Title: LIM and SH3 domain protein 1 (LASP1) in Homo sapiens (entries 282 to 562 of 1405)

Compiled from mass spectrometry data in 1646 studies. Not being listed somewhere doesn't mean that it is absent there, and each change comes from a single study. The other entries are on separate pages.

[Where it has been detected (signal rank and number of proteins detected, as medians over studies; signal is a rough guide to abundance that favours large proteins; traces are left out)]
coronary artery endothelial cells	rank 330 of 3900 (4 studies, 92 to 390)
DLD-1 cells	rank 330 of 3800 (9 studies, middle half 270 to 390)
renal proximal tubular epithelial cells	rank 460 of 7500 (1 study)
neurons	rank 410 of 5800 (1 study)
Huh7 cells (Homo sapiens with Severe acute respiratory syndrome coronavirus 2)	rank 410 of 5900 (2 studies, 400 to 420)
embryoid bodies	rank 460 of 7200 (1 study)
stem cell-derived islets	rank 370 of 4700 (1 study)
gastric cancer cell lines	rank 470 of 7500 (1 study)
articular chondrocytes	rank 340 of 4000 (2 studies, 180 to 510)
HepG2 cells	rank 420 of 5800 (21 studies, middle half 280 to 520)
skin-derived mast cells	rank 350 of 4100 (1 study)
pancreatic cancer cells	rank 430 of 6300 (3 studies, 230 to 960)
786-O cells	rank 220 of 1600 (3 studies, 170 to 370)
oral squamous cell carcinoma tissue	rank 220 of 1700 (1 study)
SEM cells	rank 490 of 8100 (1 study)
OPM-2 cells	rank 490 of 8100 (1 study)
Huh1 cells	rank 420 of 5900 (2 studies, 130 to 710)
renal proximal tubular epithelial cells (Homo sapiens with BK polyomavirus)	rank 480 of 7500 (1 study)
carotid artery	rank 260 of 2200 (1 study)
endometrial organoids	rank 180 of 1100 (1 study)
AsPC-1 cells	rank 350 of 4000 (3 studies, 310 to 360)
double-positive cells	rank 420 of 5800 (1 study)
breast cell lines	rank 270 of 2300 (1 study)
ES-2 cells	rank 390 of 4800 (1 study)
alveoli	rank 210 of 1400 (1 study)
Tig120 fibroblasts	rank 330 of 3500 (1 study)
bone marrow stromal stem cells	rank 340 of 3700 (1 study)
hTERT RPE-1 cells	rank 470 of 7100 (3 studies, 280 to 1500)
H460 cells	rank 390 of 4800 (2 studies, 360 to 420)
hematopoietic stem cells	rank 330 of 3500 (1 study)
kidney tubular epithelial cells	rank 540 of 9200 (1 study)
ovarian carcinoma	rank 380 of 4400 (1 study)
trophectoderm stem cells	rank 310 of 3000 (1 study)
CD4+CCR6+ T cells	rank 400 of 5000 (1 study)
UT-7 cells	rank 440 of 5900 (1 study)
brain microvascular endothelial cells	rank 400 of 4900 (5 studies, 130 to 560)
MCF7-TR cells	rank 200 of 1300 (1 study)
cancer cell lines	rank 480 of 6900 (2 studies, 470 to 480)
enteroids	rank 460 of 6300 (1 study)
T cells	rank 350 of 3700 (7 studies, 78 to 880)
ovarian clear cell carcinoma cells	rank 450 of 6100 (1 study)
embryo	rank 200 of 1200 (1 study)
jejunal mucosa	rank 470 of 6400 (1 study)
ML-2 cells	rank 440 of 5800 (1 study)
NB4 cells	rank 410 of 4900 (2 studies, 370 to 450)
astrocytes (Homo sapiens with Human immunodeficiency virus 1 with Severe acute respiratory syndrome coronavirus 2)	rank 440 of 5600 (1 study)
NCI-H838 cells	rank 330 of 3100 (1 study)
exocrine pancreas	rank 450 of 5800 (2 studies, 330 to 570)
telencephalic organoids	rank 450 of 5900 (1 study)
Caki-2 cells	rank 270 of 2100 (2 studies, 210 to 330)
breast tumor	rank 340 of 3200 (9 studies, middle half 190 to 790)
WM239A cells	rank 500 of 7200 (1 study)
PC-3 cells	rank 450 of 5800 (10 studies, middle half 340 to 690)
MM.1S cells	rank 450 of 5600 (8 studies, middle half 400 to 560)
HFF-1 cells (Homo sapiens with Human betaherpesvirus 5)	rank 430 of 5100 (1 study)
Burkitt lymphoma tumor	rank 420 of 4900 (1 study)
oral squamous cell carcinoma	rank 410 of 4600 (1 study)
giant cell tumor of bone cells	rank 510 of 7000 (1 study)
cortical organoids	rank 420 of 4800 (5 studies, 300 to 820)
medulloblastoma tumor	rank 550 of 8300 (1 study)
SK-N-SH cells (Homo sapiens with Japanese encephalitis virus)	rank 340 of 3200 (1 study)
myotubes	rank 310 of 2500 (3 studies, 52 to 310)
bone marrow leukemic blasts	rank 280 of 2200 (1 study)
KMS-34 cells	rank 420 of 4700 (1 study)
AGS cells	rank 440 of 5300 (3 studies, 390 to 940)
U937 cells	rank 450 of 5400 (6 studies, 380 to 630)
induced pluripotent stem cells	rank 520 of 7000 (20 studies, middle half 400 to 790)
SW620 cells	rank 440 of 5000 (6 studies, 170 to 580)
HMC3 cells	rank 560 of 8100 (2 studies, 420 to 700)
kidney cortex	rank 350 of 3100 (3 studies, 210 to 540)
uterine fluid	rank 310 of 2400 (1 study)
inner foreskin	rank 150 of 580 (1 study)
OCI-AML3 cells	rank 410 of 4300 (3 studies, 270 to 610)
gingival crevicular fluid (Homo sapiens with microbial community)	rank 310 of 2500 (1 study)
ChiPS4 cells	rank 390 of 3900 (1 study)
neural retina	rank 180 of 810 (1 study)
ileum	rank 370 of 3500 (1 study)
H1688 cells	rank 290 of 2200 (1 study)
outer foreskin	rank 160 of 600 (1 study)
HFFF2 cells (Homo sapiens with Human betaherpesvirus 5)	rank 520 of 6800 (1 study)
SK-N-SH cells (Homo sapiens with West Nile virus)	rank 360 of 3200 (1 study)
SK-BR-3 cells	rank 430 of 4500 (2 studies, 230 to 630)
arterial media	rank 160 of 670 (1 study)
skeletal muscle interstitial fluid	rank 120 of 380 (1 study)
H1975 cells	rank 350 of 3000 (1 study)
H9 embryonic stem cells	rank 430 of 4600 (1 study)
SET-2 cells	rank 490 of 5900 (1 study)
ACHN cells	rank 380 of 3400 (1 study)
induced neurons	rank 490 of 5900 (5 studies, 350 to 1500)
cerebral cortex	rank 440 of 4600 (6 studies, 290 to 1200)
A549-ACE2 cells	rank 490 of 5700 (3 studies, 70 to 880)
entorhinal cortex	rank 450 of 4800 (1 study)
glioblastoma tumor	rank 360 of 3100 (1 study)
CD8+ CAR-T cells	rank 520 of 6400 (1 study)
reticulocytes	rank 220 of 1200 (1 study)
OCI cells	rank 350 of 2900 (1 study)
liver spheroids	rank 400 of 3700 (2 studies, 390 to 420)
ERα-CALUX cells	rank 450 of 4700 (1 study)
neuroepithelial stem cells	rank 380 of 3200 (1 study)
SUIT-2 cells	rank 320 of 2300 (2 studies, 260 to 380)
SUM159PT cells	rank 490 of 5500 (5 studies, 240 to 1400)
HPAF-II cells	rank 350 of 2700 (3 studies, 290 to 540)
acute myeloid leukemia cells	rank 440 of 4300 (1 study)
SW1463 cells	rank 620 of 8600 (1 study)
3D intestinal model	rank 220 of 1100 (1 study)
A1847 cells	rank 440 of 4400 (1 study)
lung adenocarcinoma	rank 470 of 4800 (2 studies, 430 to 500)
RD cells	rank 590 of 7700 (2 studies, 500 to 680)
U-87 MG cells	rank 580 of 7400 (3 studies, 320 to 1500)
SU.86.86 cells	rank 600 of 7900 (1 study)
KG-1a cells	rank 520 of 6000 (1 study)
naive pluripotent stem cells	rank 440 of 4300 (1 study)
cartilage chondrocytes	rank 380 of 3100 (1 study)
Mono-Mac-6 cells	rank 520 of 6000 (1 study)
SW480 and SW620 cells	rank 410 of 3700 (1 study)
MM6 cells	rank 520 of 5900 (1 study)
pheochromocytoma cells	rank 410 of 3600 (1 study)
U1 cells (Homo sapiens with Human immunodeficiency virus 1)	rank 550 of 6400 (1 study)
SiHa cells (Homo sapiens with Human papillomavirus type 16)	rank 430 of 3900 (1 study)
MCF10A cells	rank 390 of 3300 (10 studies, middle half 300 to 540)
umbilical artery	rank 150 of 500 (1 study)
trigeminal ganglion	rank 330 of 2300 (1 study)
OMM2.5 cells	rank 400 of 3400 (1 study)
MD55A3 cells	rank 610 of 7700 (1 study)
colon cancer cells	rank 540 of 6100 (1 study)
HK-2 cells	rank 470 of 4600 (2 studies, 370 to 580)
jejunal enteroids	rank 570 of 6700 (1 study)
pancreatic ductal adenocarcinoma xenograft (Homo sapiens with Mus musculus)	rank 370 of 2800 (1 study)
leukocytes	rank 210 of 880 (1 study)
Jurkat cells	rank 540 of 5900 (18 studies, middle half 460 to 750)
H1944 cells	rank 360 of 2700 (1 study)
liver microtissues	rank 260 of 1300 (1 study)
cortical plate	rank 360 of 2600 (1 study)
3D intestinal model (Homo sapiens with Entamoeba histolytica)	rank 250 of 1200 (1 study)
induced regulatory T cells	rank 420 of 3500 (1 study)
limbal epithelial stem cells	rank 460 of 4100 (1 study)
TEX cells	rank 580 of 6800 (1 study)
SaOS-2 cells	rank 600 of 7000 (1 study)
DAOY cells	rank 550 of 5900 (2 studies, 500 to 600)
nasal secretions	rank 270 of 1400 (1 study)
monocytes (Homo sapiens with Zika virus)	rank 380 of 2800 (1 study)
premotor cortex	rank 440 of 3700 (1 study)
SK-N-SH cells	rank 410 of 3300 (1 study)
mitral valve	rank 310 of 1900 (2 studies, 230 to 400)
epidermis of skin equivalent	rank 440 of 3700 (1 study)
bone marrow mesenchymal stem cells	rank 460 of 4000 (3 studies, 120 to 920)
OKF6/TERT1 cells	rank 460 of 4100 (1 study)
cerebral organoids	rank 550 of 5700 (8 studies, middle half 450 to 980)
urinary bladder	rank 490 of 4600 (1 study)
pluripotent stem cell-derived neurons	rank 460 of 4100 (1 study)
U2OS cells	rank 500 of 4800 (20 studies, middle half 210 to 800)
dentate gyrus	rank 510 of 4900 (1 study)
primary hepatocytes	rank 510 of 4900 (3 studies, 500 to 790)
mammary epithelial and breast cancer cell lines	rank 480 of 4300 (1 study)
hippocampus	rank 470 of 4100 (4 studies, 400 to 500)
A549-hACE2 cells	rank 600 of 6700 (1 study)
QBI-293 cells	rank 610 of 7000 (1 study)
PL-21 cells	rank 560 of 5700 (1 study)
Caco-2 cells	rank 500 of 4500 (7 studies, 220 to 770)
A549-hACE2 cells (Homo sapiens with Severe acute respiratory syndrome coronavirus 2)	rank 610 of 6700 (1 study)
hepatocyte spheroids	rank 420 of 3200 (3 studies, 390 to 580)
urothelial cells (Homo sapiens with BK polyomavirus)	rank 650 of 7500 (1 study)
subcutaneous adipose tissue	rank 420 of 3100 (4 studies, 120 to 880)
tumor-associated macrophages	rank 510 of 4700 (2 studies, 220 to 800)
MOLM-13 cells	rank 570 of 5800 (3 studies, 490 to 670)
H292 cells	rank 310 of 1700 (1 study)
SK-MEL-2 cells	rank 610 of 6600 (1 study)
Huh7 cells (Homo sapiens with SARS coronavirus)	rank 610 of 6500 (1 study)
skeletal muscle myotubes	rank 440 of 3400 (2 studies, 390 to 490)
intestinal organoids	rank 260 of 1200 (2 studies, 210 to 310)
GP2d cells	rank 600 of 6200 (1 study)
perirhinal cortex	rank 530 of 4900 (1 study)
mammary gland	rank 230 of 950 (1 study)
small airway	rank 390 of 2600 (1 study)
dermal interstitial fluid	rank 270 of 1300 (1 study)
Huh7 cells (Homo sapiens with MERS coronavirus)	rank 630 of 6900 (1 study)
epidermis	rank 360 of 2200 (2 studies, 210 to 520)
urothelial cells	rank 660 of 7500 (1 study)
pancreatic duct-like organoids	rank 550 of 5200 (2 studies, 150 to 950)
blastocyst	rank 580 of 5800 (1 study)
glioma stem cells	rank 710 of 8500 (2 studies, 500 to 930)
MIA PaCa-2 cells	rank 550 of 5100 (13 studies, middle half 470 to 650)
OCI-AML2 cells	rank 560 of 5200 (2 studies, 500 to 620)
Hep3B2.1-7 cells	rank 630 of 6600 (1 study)
medulloblastoma	rank 680 of 7700 (2 studies, 530 to 830)
GSC456 glioblastoma stem cells	rank 650 of 7000 (1 study)
bronchoalveolar lavage fluid	rank 300 of 1400 (4 studies, 250 to 450)
Mast97 cells	rank 730 of 8700 (1 study)
CHME3 cells	rank 480 of 3800 (1 study)
C-28/I2 cells	rank 490 of 3800 (1 study)
liver sinusoidal endothelial cells	rank 650 of 6800 (1 study)
A375 cells	rank 590 of 5600 (16 studies, middle half 410 to 1000)
iPSC-derived astrocytes	rank 650 of 6800 (4 studies, 180 to 1800)
left atrium	rank 570 of 5300 (1 study)
SIG-M5 cells	rank 610 of 5800 (1 study)
Caki-1 cells	rank 380 of 2200 (3 studies, 280 to 400)
kidney organoids	rank 500 of 3800 (2 studies, 280 to 720)
bone marrow	rank 500 of 3800 (2 studies, 430 to 560)
Caco-2 cells (Homo sapiens with Severe acute respiratory syndrome coronavirus 2)	rank 580 of 5100 (4 studies, 300 to 750)
hepatocyte-like cells	rank 460 of 3300 (1 study)
T24 cells	rank 540 of 4400 (4 studies, 290 to 710)
HCT116 cells	rank 580 of 5100 (34 studies, middle half 370 to 830)
intestinal epithelial cell monolayers	rank 610 of 5500 (1 study)
red blood cells	rank 230 of 760 (5 studies, 190 to 300)
K562 cells	rank 640 of 6000 (22 studies, middle half 440 to 830)
cortical neurons	rank 380 of 2200 (1 study)
PLB-985 cells	rank 630 of 5900 (1 study)
glioblastoma	rank 480 of 3400 (8 studies, middle half 260 to 650)
THP-1 cells	rank 550 of 4400 (20 studies, middle half 440 to 760)
Panc-1 cells	rank 600 of 5300 (7 studies, 180 to 810)
adrenal gland	rank 660 of 6300 (3 studies, 160 to 1300)
MV4-11 cells	rank 660 of 6300 (6 studies, 390 to 1100)
ECRF24 cells	rank 480 of 3300 (1 study)
ovary	rank 500 of 3600 (2 studies, 400 to 600)
synovial membrane	rank 700 of 7000 (1 study)
N/TERT keratinocytes	rank 570 of 4700 (1 study)
skin tumor	rank 500 of 3500 (2 studies, 230 to 760)
SGBS preadipocytes	rank 430 of 2600 (1 study)
peripheral blood leukocytes	rank 540 of 4100 (1 study)
activated CD4+ T cells	rank 500 of 3400 (1 study)
RPE1 cells	rank 470 of 3000 (5 studies, 280 to 710)
olfactory mucosa	rank 490 of 3300 (1 study)
RPTEC/TERT1 cells	rank 440 of 2700 (1 study)
neural stem cells	rank 780 of 8400 (2 studies, 460 to 1100)
fibroblasts (Homo sapiens with Human betaherpesvirus 5)	rank 700 of 6900 (1 study)
pleura	rank 630 of 5500 (1 study)
iPSC-derived neuronal cells	rank 740 of 7600 (1 study)
HCC827 cells	rank 570 of 4500 (2 studies, 480 to 660)
Huh7 cells (Homo sapiens with Dengue virus)	rank 370 of 1800 (1 study)
RPMI-8226 cells	rank 600 of 4900 (3 studies, 460 to 630)
kidney tubulointerstitium	rank 710 of 6800 (1 study)
OVCAR-8 cells	rank 670 of 6000 (3 studies, 410 to 680)
NB1 cells	rank 790 of 8300 (2 studies, 630 to 950)
amnion	rank 400 of 2100 (1 study)
MOLT-4 cells	rank 650 of 5600 (2 studies, 400 to 900)
paraganglioma	rank 510 of 3500 (1 study)
Ewing sarcoma cells	rank 750 of 7300 (1 study)
sural nerve	rank 270 of 920 (1 study)
bone marrow reticulocytes	rank 360 of 1700 (1 study)
hepatic progenitor cells	rank 510 of 3400 (1 study)
high-grade glioma	rank 520 of 3500 (2 studies, 350 to 680)
endothelial cells	rank 450 of 2700 (2 studies, 380 to 530)
HUVEC-CS cells	rank 680 of 5900 (1 study)
NCH82 cells	rank 450 of 2600 (1 study)
AML cells	rank 680 of 5800 (4 studies, 200 to 1400)
prostate cancer cells	rank 740 of 7100 (3 studies, 420 to 2000)
CA1 region of hippocampus	rank 650 of 5300 (1 study)
HPAC cells	rank 440 of 2400 (3 studies, 210 to 720)
visceral adipose tissue	rank 420 of 2300 (3 studies, 210 to 700)
adipose tissue mast cells	rank 490 of 3000 (1 study)
hCMEC/D3 cells	rank 660 of 5500 (2 studies, 100 to 1200)
retinal pigment epithelium	rank 760 of 7100 (1 study)
skin mast cells	rank 480 of 2900 (1 study)
thyroid gland	rank 570 of 4000 (3 studies, 400 to 570)
iPSC-derived neural cells	rank 820 of 8300 (1 study)
ventricular zone	rank 460 of 2600 (1 study)
pancreatic tumor stroma	rank 400 of 1900 (1 study)
1321N1 cells	rank 940 of 11000 (1 study)
KG-1 cells	rank 700 of 6000 (1 study)
neural stem cell spheroids	rank 470 of 2600 (1 study)
lung alveoli	rank 380 of 1700 (1 study)
NCM460 cells	rank 340 of 1300 (1 study)
pancreatic islets	rank 620 of 4700 (3 studies, 570 to 720)
BT-20 cells	rank 710 of 6000 (2 studies, 660 to 760)
liver	rank 630 of 4700 (21 studies, middle half 440 to 1000)
BPH1 cells	rank 370 of 1600 (1 study)
SKM-1 cells	rank 720 of 6000 (1 study)
iPSC-derived cardiac cells	rank 770 of 6800 (1 study)
urothelial tumoroids	rank 580 of 3800 (1 study)
alveolar type 2 epithelial cells	rank 480 of 2600 (1 study)
JeKo-1 cells	rank 700 of 5500 (1 study)
glioblastoma stem cells	rank 550 of 3400 (1 study)
Ramos cells	rank 640 of 4500 (5 studies, 36 to 1400)
neural progenitor cells	rank 720 of 5700 (5 studies, 380 to 1900)
HFE cells	rank 390 of 1700 (1 study)
brain	rank 590 of 3800 (5 studies, 250 to 1100)
HSMM-C3 cells	rank 610 of 4100 (1 study)
RERF-LC-KJ cells	rank 550 of 3300 (1 study)
brain organoids (Homo sapiens with Oropouche virus)	rank 690 of 5200 (1 study)
MDA-MB-436 cells	rank 390 of 1600 (1 study)
rectal cancer	rank 610 of 4000 (1 study)